## ALD1 – Aminotransferase ALD1 homolog, Oryza sativa

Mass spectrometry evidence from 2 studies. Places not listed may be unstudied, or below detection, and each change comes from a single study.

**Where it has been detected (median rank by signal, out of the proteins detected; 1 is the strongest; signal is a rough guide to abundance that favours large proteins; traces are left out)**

seed; rank 2200 of 6000 (1 study)

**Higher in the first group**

150 mM NaCl (12 h) vs untreated [leaves of two-week-old hydroponically grown rice plants]: 3.7x (n=3)

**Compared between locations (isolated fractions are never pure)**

seed vs leaf [Oryza sativa]: 4.7x lower (n=3)